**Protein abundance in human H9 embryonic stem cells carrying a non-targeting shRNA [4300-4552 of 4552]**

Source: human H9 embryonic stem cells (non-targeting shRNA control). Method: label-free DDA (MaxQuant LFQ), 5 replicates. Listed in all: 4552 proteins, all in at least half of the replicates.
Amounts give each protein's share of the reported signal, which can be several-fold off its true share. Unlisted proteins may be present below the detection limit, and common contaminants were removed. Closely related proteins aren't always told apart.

MFF (Mitochondrial fission factor): 4.7 ppm, detected in 3 of 5; CHMP6 (Charged multivesicular body protein 6): 4.6 ppm, detected in 3 of 5; NF1 (Neurofibromin): 4.6 ppm, detected in 3 of 5; SSH3 (Protein phosphatase Slingshot homolog 3): 4.6 ppm; AGK (Acylglycerol kinase, mitochondrial): 4.6 ppm; MVB12A (Multivesicular body subunit 12A): 4.6 ppm; GNG12 (Guanine nucleotide-binding protein G(I)/G(S)/G(O) subunit gamma-12): 4.5 ppm, detected in 3 of 5; PRMT7 (Protein arginine N-methyltransferase 7): 4.5 ppm, detected in 3 of 5; LCMT2 (tRNA wybutosine-synthesizing protein 4): 4.5 ppm.
MED25 (Mediator of RNA polymerase II transcription subunit 25): 4.5 ppm, detected in 4 of 5; ASPH (Aspartyl/asparaginyl beta-hydroxylase): 4.5 ppm, detected in 3 of 5; KNSTRN (Small kinetochore-associated protein): 4.5 ppm, detected in 3 of 5; PRMT9 (Protein arginine N-methyltransferase 9): 4.5 ppm, detected in 4 of 5; RAD18 (E3 ubiquitin-protein ligase RAD18): 4.5 ppm, detected in 4 of 5; ENPP1 (Ectonucleotide pyrophosphatase/phosphodiesterase family member 1): 4.5 ppm, detected in 3 of 5; EXOC3 (Exocyst complex component 3): 4.5 ppm, detected in 3 of 5; ZC2HC1A (Zinc finger C2HC domain-containing protein 1A): 4.5 ppm, detected in 3 of 5; GFER (FAD-linked sulfhydryl oxidase ALR): 4.5 ppm, detected in 4 of 5.
VPS13A (Intermembrane lipid transfer protein VPS13A): 4.5 ppm, detected in 3 of 5; SMG9 (Nonsense-mediated mRNA decay factor SMG9): 4.5 ppm, detected in 3 of 5; BDH1 (D-beta-hydroxybutyrate dehydrogenase, mitochondrial): 4.4 ppm, detected in 4 of 5; CA14 (Carbonic anhydrase 14): 4.4 ppm, detected in 3 of 5; ALKBH4 (Alpha-ketoglutarate-dependent dioxygenase alkB homolog 4): 4.4 ppm, detected in 3 of 5; VPS53 (VPS53 protein): 4.4 ppm; CNN1 (Calponin-1): 4.4 ppm, detected in 3 of 5; ZCCHC9 (Zinc finger CCHC domain-containing protein 9): 4.4 ppm, detected in 3 of 5; SIX5 (Homeobox protein SIX5): 4.4 ppm.
RAPGEF2 (Rap guanine nucleotide exchange factor 2): 4.4 ppm; TBC1D23 (TBC1 domain family member 23): 4.4 ppm, detected in 3 of 5; CCDC59 (Thyroid transcription factor 1-associated protein 26): 4.3 ppm, detected in 3 of 5; AUTS2 (Autism susceptibility gene 2 protein): 4.3 ppm, detected in 3 of 5; WDR89 (WD repeat-containing protein 89): 4.3 ppm, detected in 4 of 5; BET1 (BET1 homolog): 4.3 ppm, detected in 4 of 5; PTN (Pleiotrophin): 4.3 ppm, detected in 3 of 5; AKT1 (RAC-alpha serine/threonine-protein kinase): 4.3 ppm, detected in 4 of 5; RAB2B (Ras-related protein Rab-2B): 4.3 ppm, detected in 4 of 5.
ALG13 (UDP-N-acetylglucosamine transferase subunit ALG13): 4.3 ppm; MICU1 (Calcium uptake protein 1, mitochondrial): 4.3 ppm, detected in 4 of 5; NDUFB8 (NADH dehydrogenase [ubiquinone] 1 beta subcomplex subunit 8, mitochondrial): 4.3 ppm, detected in 3 of 5; PLEKHG3 (Pleckstrin homology domain-containing family G member 3): 4.3 ppm, detected in 4 of 5; ATF7 (Cyclic AMP-dependent transcription factor ATF-7): 4.3 ppm; SMAD5 (Mothers against decapentaplegic homolog 5): 4.3 ppm, detected in 3 of 5; ADPGK (ADP-dependent glucokinase): 4.2 ppm, detected in 4 of 5; HIGD1A (HIG1 domain family member 1A, mitochondrial): 4.2 ppm, detected in 4 of 5; MPHOSPH8 (M-phase phosphoprotein 8): 4.2 ppm, detected in 4 of 5.
ERLIN1 (Erlin-1): 4.2 ppm; PIGS (GPI-anchor transamidase component PIGS): 4.2 ppm, detected in 3 of 5; ANXA1 (Annexin A1): 4.2 ppm, detected in 4 of 5; POP4 (Ribonuclease P protein subunit p29): 4.2 ppm, detected in 4 of 5; PLA2G15 (Lysosomal phospholipase A and acyltransferase): 4.2 ppm, detected in 4 of 5; QSOX2 (Sulfhydryl oxidase 2): 4.2 ppm; ANGEL2 (Protein angel homolog 2): 4.2 ppm, detected in 4 of 5; MICOS10 (MICOS complex subunit MIC10): 4.2 ppm, detected in 3 of 5; DPM1 (Dolichol-phosphate mannosyltransferase subunit 1): 4.2 ppm, detected in 4 of 5.
ORMDL1/ORMDL3/ORMDL2 (ORM1-like protein 1): 4.1 ppm; BAIAP2 (BAR/IMD domain-containing adapter protein 2): 4.1 ppm, detected in 3 of 5; NOA1 (Nitric oxide-associated protein 1): 4.1 ppm, detected in 4 of 5; BCL2L1 (Bcl-2-like protein 1): 4.1 ppm, detected in 4 of 5; SIPA1L1 (Signal-induced proliferation-associated 1-like protein 1): 4.1 ppm, detected in 3 of 5; RFX1 (MHC class II regulatory factor RFX1): 4.1 ppm, detected in 3 of 5; DYM (Dymeclin): 4.1 ppm, detected in 4 of 5; LRCH3 (DISP complex protein LRCH3): 4.1 ppm, detected in 4 of 5; MARS2 (Methionine--tRNA ligase, mitochondrial): 4.1 ppm, detected in 4 of 5.
WRN (Bifunctional 3'-5' exonuclease/ATP-dependent helicase WRN): 4.1 ppm; THAP11 (THAP domain-containing protein 11): 4.1 ppm, detected in 4 of 5; C17orf75 (Protein Njmu-R1): 4.1 ppm; RPP14 (Ribonuclease P protein subunit p14): 4.1 ppm, detected in 3 of 5; GPRASP2 (G-protein coupled receptor-associated sorting protein 2): 4.1 ppm, detected in 3 of 5; ANO10 (Anoctamin-10): 4 ppm, detected in 3 of 5; LRRFIP2 (Leucine-rich repeat flightless-interacting protein 2): 4 ppm, detected in 3 of 5; POLR1F (DNA-directed RNA polymerase I subunit RPA43): 4 ppm, detected in 3 of 5; COMMD6 (COMM domain-containing protein 6): 4 ppm, detected in 3 of 5.
DCAF15 (DDB1- and CUL4-associated factor 15): 4 ppm, detected in 4 of 5; NUDT16 (U8 snoRNA-decapping enzyme): 4 ppm, detected in 4 of 5; MGST3 (Glutathione S-transferase 3, mitochondrial): 4 ppm, detected in 4 of 5; CCDC85C (Coiled-coil domain-containing protein 85C): 4 ppm, detected in 3 of 5; GMEB1 (Glucocorticoid modulatory element-binding protein 1): 4 ppm, detected in 3 of 5; CCNL2 (Cyclin-L2): 3.9 ppm, detected in 4 of 5; LXN (Latexin): 3.9 ppm, detected in 3 of 5; SELENOO (Protein adenylyltransferase SelO, mitochondrial): 3.9 ppm; LRATD2 (Protein LRATD2): 3.9 ppm, detected in 4 of 5.
SEPTIN9 (Septin-9): 3.9 ppm, detected in 3 of 5; TMED8 (Protein TMED8): 3.9 ppm, detected in 4 of 5; RTN4IP1 (NAD(P)H oxidoreductase RTN4IP1, mitochondrial): 3.9 ppm; DBI (Acyl-CoA-binding protein): 3.9 ppm, detected in 3 of 5; ETNK1 (Ethanolamine kinase 1): 3.9 ppm; AEBP2 (Zinc finger protein AEBP2): 3.9 ppm, detected in 4 of 5; NSMCE2 (E3 SUMO-protein ligase NSE2): 3.9 ppm; CRCP (DNA-directed RNA polymerase III subunit RPC9): 3.9 ppm, detected in 3 of 5; FGFR1 (Fibroblast growth factor receptor 1): 3.8 ppm, detected in 3 of 5.
RP2 (Protein XRP2): 3.8 ppm; POGLUT1 (Protein O-glucosyltransferase 1): 3.8 ppm, detected in 3 of 5; LAMP2 (Lysosome-associated membrane glycoprotein 2): 3.8 ppm, detected in 3 of 5; SUMF2 (Inactive C-alpha-formylglycine-generating enzyme 2): 3.8 ppm, detected in 3 of 5; WDR55 (WD repeat-containing protein 55): 3.8 ppm, detected in 3 of 5; VPS37A (Vacuolar protein sorting-associated protein 37A): 3.8 ppm, detected in 3 of 5; UBE2D2 (Ubiquitin-conjugating enzyme E2 D2): 3.8 ppm, detected in 3 of 5; HCCS (Holocytochrome c-type synthase): 3.8 ppm, detected in 3 of 5; PPP2R5A (Serine/threonine-protein phosphatase 2A 56 kDa regulatory subunit alpha isoform): 3.8 ppm.
PDRG1 (p53 and DNA damage-regulated protein 1): 3.7 ppm, detected in 3 of 5; RMDN3 (Regulator of microtubule dynamics protein 3): 3.7 ppm, detected in 4 of 5; COMT (Catechol O-methyltransferase): 3.7 ppm, detected in 4 of 5; OSBPL2 (Oxysterol-binding protein-related protein 2): 3.7 ppm; ZC3H8 (Zinc finger CCCH domain-containing protein 8): 3.7 ppm; JARID2 (Protein Jumonji): 3.6 ppm, detected in 4 of 5; C1D (Nuclear nucleic acid-binding protein C1D): 3.6 ppm, detected in 3 of 5; DGLUCY (D-glutamate cyclase, mitochondrial): 3.6 ppm; AGMAT (Guanidino acid hydrolase, mitochondrial): 3.6 ppm, detected in 3 of 5.
S100A10 (Protein S100-A10): 3.6 ppm, detected in 3 of 5; IBA57 (Iron-sulfur cluster assembly factor IBA57, mitochondrial): 3.6 ppm, detected in 3 of 5; AGAP1 (Arf-GAP with GTPase, ANK repeat and PH domain-containing protein 1): 3.6 ppm, detected in 3 of 5; TAF12 (Transcription initiation factor TFIID subunit 12): 3.6 ppm, detected in 3 of 5; PHLDA1 (Pleckstrin homology-like domain family A member 1): 3.6 ppm, detected in 4 of 5; DNAJB12 (DnaJ homolog subfamily B member 12): 3.6 ppm, detected in 4 of 5; CCNH (Cyclin-H): 3.5 ppm; ZCRB1 (Zinc finger CCHC-type and RNA-binding motif-containing protein 1): 3.5 ppm, detected in 3 of 5; ACSL1 (Long-chain-fatty-acid--CoA ligase 1): 3.5 ppm, detected in 4 of 5.
PTGIS (Prostacyclin synthase): 3.5 ppm, detected in 4 of 5; UNG (Uracil-DNA glycosylase): 3.5 ppm, detected in 3 of 5; KSR1 (Kinase suppressor of Ras 1): 3.5 ppm; DDX55 (ATP-dependent RNA helicase DDX55): 3.5 ppm, detected in 3 of 5; PTDSS1 (Phosphatidylserine synthase 1): 3.4 ppm, detected in 4 of 5; CTNNBIP1 (Beta-catenin-interacting protein 1): 3.4 ppm, detected in 4 of 5; HAUS4 (HAUS augmin-like complex subunit 4): 3.4 ppm, detected in 4 of 5; DAG1 (Dystroglycan 1): 3.4 ppm, detected in 3 of 5; PICK1 (PRKCA-binding protein): 3.4 ppm, detected in 4 of 5.
CSNK1G2/CSNK1G3/CSNK1G1 (Casein kinase I isoform gamma-2): 3.4 ppm; HOOK3 (Protein Hook homolog 3): 3.4 ppm, detected in 3 of 5; TBC1D7 (TBC1 domain family member 7): 3.4 ppm, detected in 4 of 5; GALT (Galactose-1-phosphate uridylyltransferase): 3.4 ppm, detected in 3 of 5; IFT74 (Intraflagellar transport protein 74 homolog): 3.4 ppm, detected in 3 of 5; ZNF146 (Zinc finger protein OZF): 3.4 ppm, detected in 3 of 5; ZDHHC20 (Palmitoyltransferase ZDHHC20): 3.3 ppm, detected in 3 of 5; YEATS2 (YEATS domain-containing protein 2): 3.3 ppm; NEO1 (Neogenin): 3.3 ppm, detected in 3 of 5.
FHIP1A (FHF complex subunit HOOK-interacting protein 1A): 3.3 ppm; RRP8 (Ribosomal RNA-processing protein 8): 3.3 ppm, detected in 3 of 5; RDH13 (Retinol dehydrogenase 13): 3.3 ppm, detected in 3 of 5; VRK3 (Serine/threonine-protein kinase VRK3): 3.3 ppm; RAPH1 (Ras-associated and pleckstrin homology domains-containing protein 1): 3.3 ppm, detected in 3 of 5; TIMM23/TIMM23B (Mitochondrial import inner membrane translocase subunit Tim23): 3.3 ppm, detected in 3 of 5; GNAI1 (Guanine nucleotide-binding protein G(i) subunit alpha-1): 3.3 ppm, detected in 4 of 5; IGF1R (Insulin-like growth factor 1 receptor): 3.3 ppm, detected in 3 of 5; SGF29 (SAGA-associated factor 29): 3.2 ppm, detected in 3 of 5.
RNF5 (E3 ubiquitin-protein ligase RNF5): 3.2 ppm, detected in 3 of 5; CC2D1B (Coiled-coil and C2 domain-containing protein 1B): 3.2 ppm; SVBP (Small vasohibin-binding protein): 3.2 ppm, detected in 3 of 5; SESTD1 (SEC14 domain and spectrin repeat-containing protein 1): 3.2 ppm, detected in 3 of 5; DTX3L (E3 ubiquitin-protein ligase DTX3L): 3.2 ppm, detected in 3 of 5; RARS2 (Probable arginine--tRNA ligase, mitochondrial): 3.2 ppm, detected in 3 of 5; MICALL1 (MICAL-like protein 1): 3.1 ppm, detected in 3 of 5; VMA12 (Vacuolar ATPase assembly protein VMA12): 3.1 ppm, detected in 3 of 5; TFDP1 (Transcription factor Dp-1): 3.1 ppm.
DDX49 (Probable ATP-dependent RNA helicase DDX49): 3.1 ppm, detected in 3 of 5; SH3BP4 (SH3 domain-binding protein 4): 3.1 ppm; PRPF18 (Pre-mRNA-splicing factor 18): 3.1 ppm, detected in 3 of 5; CEP41 (Centrosomal protein of 41 kDa): 3.1 ppm, detected in 3 of 5; LAGE3 (EKC/KEOPS complex subunit LAGE3): 3.1 ppm, detected in 3 of 5; ATG101 (Autophagy-related protein 101): 3.1 ppm, detected in 3 of 5; VRK2 (Serine/threonine-protein kinase VRK2): 3.1 ppm; COMMD4 (COMM domain-containing protein 4): 3.1 ppm, detected in 4 of 5; EPHB2/EPHB1 (Ephrin type-B receptor 2): 3.1 ppm, detected in 4 of 5.
TCF4 (Transcription factor 4): 3.1 ppm; CASTOR2 (Cytosolic arginine sensor for mTORC1 subunit 2): 3.1 ppm, detected in 3 of 5; SMARCAL1 (SWI/SNF-related matrix-associated actin-dependent regulator of chromatin subfamily A-like protein 1): 3.1 ppm; OTX2 (Homeobox protein OTX2): 3.1 ppm, detected in 4 of 5; PRSS8 (Prostasin): 3 ppm, detected in 3 of 5; DCP1A (mRNA-decapping enzyme 1A): 3 ppm, detected in 3 of 5; IRF2BP2 (Interferon regulatory factor 2-binding protein 2): 3 ppm, detected in 4 of 5; DIAPH3 (Protein diaphanous homolog 3): 3 ppm, detected in 3 of 5; TMCO1 (Calcium load-activated calcium channel): 3 ppm, detected in 3 of 5.
DYNLL2 (Dynein light chain 2, cytoplasmic): 3 ppm, detected in 4 of 5; PIK3R2 (Phosphatidylinositol 3-kinase regulatory subunit beta): 3 ppm, detected in 4 of 5; ADNP2 (Activity-dependent neuroprotector homeobox protein 2): 2.9 ppm, detected in 4 of 5; MRGBP (MRG/MORF4L-binding protein): 2.9 ppm, detected in 3 of 5; PANK2 (Pantothenate kinase 2, mitochondrial): 2.9 ppm; ATR (Serine/threonine-protein kinase ATR): 2.9 ppm, detected in 4 of 5; CHKA (Choline kinase alpha): 2.9 ppm, detected in 3 of 5; DYSF (Dysferlin): 2.9 ppm, detected in 4 of 5; PNPO (Pyridoxine-5'-phosphate oxidase): 2.9 ppm, detected in 3 of 5.
TBC1D22B (TBC1 domain family member 22B): 2.9 ppm, detected in 3 of 5; GCFC2 (Intron Large complex component GCFC2): 2.8 ppm, detected in 4 of 5; SARM1 (NAD(+) hydrolase SARM1): 2.8 ppm, detected in 3 of 5; SELENOF (Selenoprotein F): 2.8 ppm, detected in 3 of 5; TGIF1 (Homeobox protein TGIF1): 2.8 ppm, detected in 3 of 5; MTX3 (Metaxin-3): 2.8 ppm, detected in 3 of 5; ZRSR2P1/ZRSR2 (U2 small nuclear ribonucleoprotein auxiliary factor 35 kDa subunit-related protein 1): 2.8 ppm, detected in 3 of 5; PPP6R2 (Serine/threonine-protein phosphatase 6 regulatory subunit 2): 2.8 ppm, detected in 3 of 5; LDB2 (LIM domain-binding protein 2): 2.7 ppm, detected in 3 of 5.
ESS2 (Splicing factor ESS-2 homolog): 2.7 ppm, detected in 3 of 5; KIAA1671 (Uncharacterized protein KIAA1671): 2.7 ppm, detected in 3 of 5; KIAA0415 (KIAA0415 gene product): 2.7 ppm, detected in 3 of 5; PNMA1 (Paraneoplastic antigen Ma1): 2.7 ppm, detected in 3 of 5; C15orf40 (UPF0235 protein C15orf40): 2.7 ppm, detected in 3 of 5; SLC35F6 (Solute carrier family 35 member F6): 2.7 ppm, detected in 3 of 5; TOMM40 (Mitochondrial import receptor subunit TOM40 homolog): 2.6 ppm, detected in 3 of 5; DHRS1 (Dehydrogenase/reductase SDR family member 1): 2.6 ppm, detected in 3 of 5; ATP6V0A2 (V-type proton ATPase 116 kDa subunit a 2): 2.6 ppm, detected in 3 of 5.
KCTD12 (BTB/POZ domain-containing protein KCTD12): 2.6 ppm, detected in 3 of 5; NDUFB3 (NADH dehydrogenase [ubiquinone] 1 beta subcomplex subunit 3): 2.6 ppm, detected in 4 of 5; INTS6 (Integrator complex subunit 6): 2.6 ppm, detected in 3 of 5; ZBTB3 (Zinc finger and BTB domain-containing protein 3): 2.5 ppm, detected in 3 of 5; FUCA2 (Plasma alpha-L-fucosidase): 2.5 ppm, detected in 4 of 5; PFKFB2 (6-phosphofructo-2-kinase/fructose-2,6-bisphosphatase 2): 2.5 ppm, detected in 3 of 5; HMGCR (3-hydroxy-3-methylglutaryl-coenzyme A reductase): 2.5 ppm, detected in 3 of 5; SFXN2 (Sideroflexin-2): 2.5 ppm, detected in 3 of 5; DTX3 (Probable E3 ubiquitin-protein ligase DTX3): 2.5 ppm, detected in 3 of 5.
ARL15 (ADP-ribosylation factor-like protein 15): 2.5 ppm, detected in 4 of 5; FPGS (Folylpolyglutamate synthase, mitochondrial): 2.5 ppm, detected in 3 of 5; NCOA2 (Nuclear receptor coactivator 2): 2.4 ppm, detected in 3 of 5; RNF34 (E3 ubiquitin-protein ligase RNF34): 2.4 ppm, detected in 4 of 5; PMS2 (Mismatch repair endonuclease PMS2): 2.4 ppm, detected in 4 of 5; RILPL1 (RILP-like protein 1): 2.4 ppm, detected in 3 of 5; ATP1B1 (Sodium/potassium-transporting ATPase subunit beta-1): 2.4 ppm, detected in 3 of 5; PRKAR1B (cAMP-dependent protein kinase type I-beta regulatory subunit): 2.4 ppm; MED10 (Mediator of RNA polymerase II transcription subunit 10): 2.4 ppm, detected in 3 of 5.
GABARAPL2 (Gamma-aminobutyric acid receptor-associated protein-like 2): 2.4 ppm, detected in 3 of 5; ZNF318 (Zinc finger protein 318): 2.3 ppm, detected in 3 of 5; ECSIT (Evolutionarily conserved signaling intermediate in Toll pathway, mitochondrial): 2.3 ppm, detected in 3 of 5; NAT1 (Arylamine N-acetyltransferase 1): 2.3 ppm, detected in 4 of 5; GEMIN7 (Gem-associated protein 7): 2.3 ppm, detected in 3 of 5; NUDT12 (NAD-capped RNA hydrolase NUDT12): 2.2 ppm, detected in 3 of 5; PAN2 (PAN2-PAN3 deadenylation complex catalytic subunit PAN2): 2.1 ppm; ACOX3 (Peroxisomal acyl-coenzyme A oxidase 3): 2.1 ppm, detected in 3 of 5; CLK2 (Dual specificity protein kinase CLK2): 2.1 ppm, detected in 3 of 5.
WASF1 (Actin-binding protein WASF1): 2.1 ppm, detected in 3 of 5; MRC2 (C-type mannose receptor 2): 2.1 ppm, detected in 3 of 5; IAH1 (Isoamyl acetate-hydrolyzing esterase 1 homolog): 2.1 ppm, detected in 4 of 5; CXXC1 (CXXC-type zinc finger protein 1): 2 ppm, detected in 3 of 5; USP34 (Ubiquitin carboxyl-terminal hydrolase 34): 2 ppm, detected in 3 of 5; MAD2L1BP (MAD2L1-binding protein): 2 ppm, detected in 3 of 5; EHD3 (EH domain-containing protein 3): 2 ppm, detected in 3 of 5; LRCH4 (Leucine-rich repeat and calponin homology domain-containing protein 4): 1.9 ppm, detected in 3 of 5; ING2 (Inhibitor of growth protein 2): 1.9 ppm, detected in 3 of 5.
DPH6 (Diphthine--ammonia ligase): 1.9 ppm, detected in 3 of 5; TBC1D1 (TBC1 domain family member 1): 1.9 ppm, detected in 3 of 5; MED6 (Mediator of RNA polymerase II transcription subunit 6): 1.9 ppm, detected in 3 of 5; UBE3C (Ubiquitin-protein ligase E3C): 1.8 ppm; ZFP36L2 (mRNA decay activator protein ZFP36L2): 1.8 ppm, detected in 3 of 5; E2F5 (Transcription factor E2F5): 1.8 ppm, detected in 4 of 5; PRR12 (Proline-rich protein 12): 1.7 ppm, detected in 3 of 5; TERF2 (Telomeric repeat-binding factor 2): 1.7 ppm, detected in 3 of 5; FANCA (Fanconi anemia group A protein): 1.7 ppm, detected in 4 of 5.
KIF13A (Kinesin-like protein KIF13A): 1.7 ppm, detected in 3 of 5; NCOA4 (Nuclear receptor coactivator 4): 1.5 ppm, detected in 3 of 5; NOTCH2 (Neurogenic locus notch homolog protein 2): 1.5 ppm, detected in 3 of 5; TIMMDC1 (Complex I assembly factor TIMMDC1, mitochondrial): 1.5 ppm, detected in 3 of 5; RALGPS2 (Ras-specific guanine nucleotide-releasing factor RalGPS2): 1.4 ppm, detected in 3 of 5; TINAGL1 (Tubulointerstitial nephritis antigen-like): 1.4 ppm, detected in 4 of 5; GPC2 (Glypican-2): 1.4 ppm, detected in 3 of 5; GPAT4 (Glycerol-3-phosphate acyltransferase 4): 1.4 ppm, detected in 3 of 5; RANBP6 (Ran-binding protein 6): 1.4 ppm, detected in 3 of 5.
PIK3C2B (Phosphatidylinositol 4-phosphate 3-kinase C2 domain-containing subunit beta): 1 ppm, detected in 3 of 5.